nuoB (NADH-quinone oxidoreductase subunit B) in Bacteroides thetaiotaomicron [Q8A0F5]

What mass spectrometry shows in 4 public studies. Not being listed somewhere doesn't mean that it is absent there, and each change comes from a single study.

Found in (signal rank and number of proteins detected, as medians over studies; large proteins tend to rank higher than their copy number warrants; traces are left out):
- cultured cells (Bacteroides thetaiotaomicron with Agathobacter rectalis) [no. 460 of 2000 (1 study)]
- cultured cells [no. 810 of 2000 (3 studies, 500 to 890)]

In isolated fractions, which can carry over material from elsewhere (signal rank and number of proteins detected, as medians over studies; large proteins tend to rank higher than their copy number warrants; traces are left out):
- cultured cells, membranes [no. 180 of 3200 (1 study)]

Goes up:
- bamH deletion vs wild type — total membrane fraction of Bacteroides thetaiotaomicron VPI-5482 cultured anaerobically in rich medium — 1.5-fold (n=3)

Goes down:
- rokA (glucokinase) deletion vs wild type — whole cells of Bacteroides thetaiotaomicron VPI-5482 — 2.2-fold (n=5)
- rokA deletion in ppGpp0 background vs ppGpp0 alone — whole cells of Bacteroides thetaiotaomicron VPI-5482 — 2.7-fold (n=6)